## Paraquat exposure and the proteome of human brain microvascular endothelial cells

Primary human brain microvascular endothelial cells were exposed to 100 µM paraquat for 24 hours and compared with untreated cells from the same culture. Paraquat is a herbicide and neurotoxicant that undergoes redox cycling to generate superoxide and is known to impair mitochondrial respiration, particularly complex I. Whole-cell lysates were measured by data-independent acquisition mass spectrometry.

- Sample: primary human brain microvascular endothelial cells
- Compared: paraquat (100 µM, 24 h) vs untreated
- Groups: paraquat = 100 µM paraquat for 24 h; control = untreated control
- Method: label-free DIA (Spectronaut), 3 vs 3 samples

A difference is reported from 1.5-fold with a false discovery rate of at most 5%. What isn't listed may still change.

Of 3967 proteins compared, 116 were higher and 94 lower in “paraquat” than in “control”.

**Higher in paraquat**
SELENON: 28x, 2/2 agree; SPECC1L: 18x, 3/3 agree; POLR1A: 16x, 3/3 agree; WAPL: 14x, 3/3 agree; MCRIP1: 9.8x, 3/3 agree; NELFCD: 7.2x, 3/3 agree; KIAA1468: 7.1x, 3/3 agree; TMEM120A: 6.9x, 3/3 agree; PTBP2: 5.6x, 3/3 agree; STEAP3: 5.5x, 2/2 agree; CLPTM1: 5.5x, 3/3 agree; TAF15: 5.3x, 3/3 agree; TMF1: 5x, 3/3 agree; GYG1: 4.7x, 3/3 agree; ACTR1B: 4.1x, 3/3 agree; GABARAPL2: 4.1x, 3/3 agree; TRAPPC8: 4.1x, 3/3 agree; KANK1: 4x, 3/3 agree; CSNK1A1: 4x, 3/3 agree; PPP4R2: 3.9x, 3/3 agree.
FAM57A: 3.7x, 3/3 agree; AACS: 3.7x, 3/3 agree; TOMM22: 3.7x, 3/3 agree; DYNLL1: 3.7x, 3/3 agree; HNRNPH2: 3.5x, 3/3 agree; CDH2: 3.5x, 3/3 agree; MED17: 3.4x, 3/3 agree; FAM162A: 3.4x, 3/3 agree; GPAA1: 3.3x, 3/3 agree; WDR43: 3.2x, 3/3 agree; CPSF3: 3x, 3/3 agree; ATG9A: 3x, 3/3 agree; STAG2: 3x, 3/3 agree; RND3: 3x, 3/3 agree; FAM50A: 3x, 3/3 agree; SMPD1: 2.9x, 3/3 agree; SPATS2L: 2.9x, 3/3 agree; ARMC8: 2.8x, 3/3 agree; DNAJA3: 2.8x, 3/3 agree; PTX3: 2.7x, 3/3 agree.
NRCAM: 2.6x, 3/3 agree; HEATR5B: 2.6x, 3/3 agree; GATAD2A: 2.6x, 3/3 agree; HDAC2: 2.6x, 3/3 agree; TRIO: 2.5x, 3/3 agree; PIP4K2A: 2.5x, 3/3 agree; UBL5: 2.4x, 3/3 agree; COPS5: 2.4x, 3/3 agree; AXL: 2.3x, 3/3 agree; ACTL6A: 2.3x, 3/3 agree; VTA1: 2.3x, 3/3 agree; RAB35: 2.3x, 3/3 agree; ARL1: 2.3x, 3/3 agree; VPS33B: 2.2x, 3/3 agree; RAB27A: 2.2x, 3/3 agree; ACSF3: 2.2x, 3/3 agree; GNA13: 2.2x, 3/3 agree; SERPINE1: 2.2x, 3/3 agree; TIMM23/TIMM23B: 2.2x, 3/3 agree; CSNK2B: 2.2x, 3/3 agree.
CD44: 2.1x, 3/3 agree; MYO1D: 2.1x, 3/3 agree; TP53RK: 2.1x, 3/3 agree; ARPC5: 2.1x, 3/3 agree; VDAC3: 2x, 3/3 agree; BLVRB: 2x, 3/3 agree; MRPL38: 2x, 3/3 agree; TOMM40: 2x, 3/3 agree; UPP1: 2x, 3/3 agree; CRIM1: 2x, 3/3 agree; MAN2A1: 2x, 3/3 agree; RPL37A: 2x, 3/3 agree; ILK: 1.9x, 3/3 agree; PVR: 1.9x, 3/3 agree; RRAS2: 1.8x, 3/3 agree; BSG: 1.8x, 3/3 agree; PLBD2: 1.8x, 3/3 agree; SRM: 1.8x, 3/3 agree; EPHA2: 1.8x, 3/3 agree; STOM: 1.8x, 3/3 agree.
ZRANB2: 1.8x, 3/3 agree; CTTNBP2NL: 1.7x, 3/3 agree; ATP2B4: 1.7x, 3/3 agree; CHMP1A: 1.7x, 3/3 agree; RALB: 1.6x, 3/3 agree; EPB41L3: 1.6x, 3/3 agree; MTMR6: 1.6x, 3/3 agree; ALDH1A1: 1.6x, 3/3 agree; PDE12: 1.6x, 3/3 agree; PDLIM7: 1.6x, 3/3 agree; LRRC40: 1.5x, 3/3 agree; PDIA5: 1.5x, 3/3 agree.

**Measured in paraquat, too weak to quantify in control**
APOE: 3/3 replicates; CNIH4: 3/3 replicates; UQCR10: 3/3 replicates; RAB13: 3/3 replicates; TMA7: 3/3 replicates; CELF1: 3/3 replicates; CD320: 3/3 replicates; XRCC4: 3/3 replicates; RAB29: 3/3 replicates; JAG1: 3/3 replicates; TMUB1: 3/3 replicates; AHCYL1: 3/3 replicates; PLIN2: 3/3 replicates; POLR1D: 3/3 replicates; CDC42EP2: 3/3 replicates; BCAM: 3/3 replicates; ACADSB: 3/3 replicates; WDR13: 3/3 replicates; ECSIT: 3/3 replicates; PRNP: 3/3 replicates; SCD: 3/3 replicates; GHITM: 3/3 replicates; FKBP14: 3/3 replicates; RAB3D: 3/3 replicates.

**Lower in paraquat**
IGFBP2: 17x, 2/2 agree; OLFML3: 8.6x, 3/3 agree; RABL6: 7.5x, 3/3 agree; SNF8: 7.4x, 2/2 agree; ERI1: 7.3x, 3/3 agree; MTDH: 4.8x, 3/3 agree; PDCD4: 4.5x, 2/2 agree; NDUFS4: 4.3x, 3/3 agree; ACO1: 4.3x, 3/3 agree; SRP72: 4x, 3/3 agree; NCAPG: 4x, 3/3 agree; NDUFS7: 3.7x, 3/3 agree; ETFDH: 3.6x, 3/3 agree; COG3: 3.5x, 3/3 agree; NDUFA5: 3.5x, 3/3 agree; RABL3: 3.3x, 3/3 agree.
NDUFS2: 3.2x, 3/3 agree; EBNA1BP2: 3.2x, 3/3 agree; CHD4: 3.1x, 3/3 agree; ALKBH5: 3x, 3/3 agree; NDUFV2: 2.9x, 3/3 agree; NDUFS8: 2.8x, 3/3 agree; TOP2A: 2.7x, 3/3 agree; SCOC: 2.7x, 3/3 agree; EIF5B: 2.7x, 3/3 agree; TCOF1: 2.6x, 3/3 agree; HP1BP3: 2.6x, 3/3 agree; TKT: 2.5x, 3/3 agree; RBM42: 2.5x, 3/3 agree; TOP2B: 2.5x, 3/3 agree; NDUFS6: 2.5x, 3/3 agree; NDUFS3: 2.5x, 3/3 agree.
UBE2L6: 2.4x, 3/3 agree; BCAS2: 2.4x, 3/3 agree; RRBP1: 2.4x, 3/3 agree; NDUFB9: 2.4x, 3/3 agree; NDUFA12: 2.3x, 3/3 agree; NDUFV1: 2.3x, 3/3 agree; AP3D1: 2.3x, 3/3 agree; HIST1H1C: 2.2x, 3/3 agree; SRRM1: 2.2x, 3/3 agree; PRRC2C: 2.2x, 3/3 agree; AARSD1: 2.1x, 3/3 agree; NDUFS1: 2.1x, 3/3 agree; TSN: 2x, 3/3 agree; DDX21: 2x, 3/3 agree; TNPO3: 2x, 3/3 agree; ACO2: 2x, 3/3 agree.
CAT: 2x, 3/3 agree; KPNA3: 2x, 3/3 agree; HSPG2: 1.9x, 3/3 agree; GLO1: 1.9x, 3/3 agree; POTEJ: 1.9x, 3/3 agree; SDHA: 1.9x, 3/3 agree; NDUFA9: 1.9x, 3/3 agree; ABCB11: 1.8x, 3/3 agree; LPCAT1: 1.8x, 3/3 agree; AARS: 1.8x, 3/3 agree; KPNA4: 1.8x, 3/3 agree; GPI: 1.8x, 3/3 agree; SNRNP70: 1.8x, 3/3 agree; RCC2: 1.8x, 3/3 agree; DYSF: 1.8x, 3/3 agree; NCL: 1.7x, 3/3 agree.
EXOC3: 1.7x, 3/3 agree; NDUFA8: 1.7x, 3/3 agree; TBC1D15: 1.7x, 3/3 agree; PSMA2: 1.7x, 3/3 agree; EXOSC8: 1.7x, 3/3 agree; CAPNS1: 1.7x, 3/3 agree; XPO5: 1.7x, 3/3 agree; MAP1B: 1.7x, 3/3 agree; DCPS: 1.7x, 3/3 agree; HCLS1: 1.6x, 3/3 agree; SYNCRIP: 1.6x, 3/3 agree; NUDT16: 1.6x, 3/3 agree; TPI1: 1.6x, 3/3 agree; STXBP2: 1.6x, 3/3 agree; PAIP1: 1.6x, 3/3 agree; PRKACB: 1.6x, 3/3 agree.
SRSF3: 1.6x, 3/3 agree; GOT1: 1.6x, 3/3 agree; KPNA2: 1.6x, 3/3 agree; NDUFB4: 1.6x, 3/3 agree; UBAP2L: 1.6x, 3/3 agree; EFL1: 1.6x, 3/3 agree; JPT2: 1.6x, 3/3 agree; UBE2D2: 1.6x, 3/3 agree; PSAP: 1.5x, 3/3 agree; HLA-C: 1.5x, 3/3 agree; C1QBP: 1.5x, 3/3 agree; HNRNPA2B1: 1.5x, 3/3 agree; PFN2: 1.5x, 3/3 agree; UBE2L3: 1.5x, 3/3 agree.

Several subunits of mitochondrial complex I (NDUFS2, NDUFS4, NDUFS7, NDUFS8, NDUFV2, NDUFA5, NDUFB4) and the electron-transfer flavoprotein–ubiquinone oxidoreductase ETFDH are lower after paraquat, consistent with its known action on the respiratory chain. Proliferation-linked proteins such as TOP2A and the condensin subunit NCAPG also fall, as does the secreted IGFBP2.